Drosophila melanogaster Dmel\CG3198 RH42690p [Q9W3X8]

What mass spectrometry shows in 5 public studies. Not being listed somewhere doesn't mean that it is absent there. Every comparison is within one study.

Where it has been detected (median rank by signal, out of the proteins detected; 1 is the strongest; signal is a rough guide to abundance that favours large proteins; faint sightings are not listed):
* head | #3200 of 5800 (2 studies, 3000 to 3500)
* prepupa | #4700 of 6900 (1 study)

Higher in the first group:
* Fl(2)d knockdown vs lacZ control knockdown, in Drosophila S2R+ cells: 1.6-fold (n=4)

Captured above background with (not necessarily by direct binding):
* UV crosslinked vs non-crosslinked, in oligo-dT polyA+ RNA pull-downs from Drosophila S2 cells: 6.4-fold (n=3)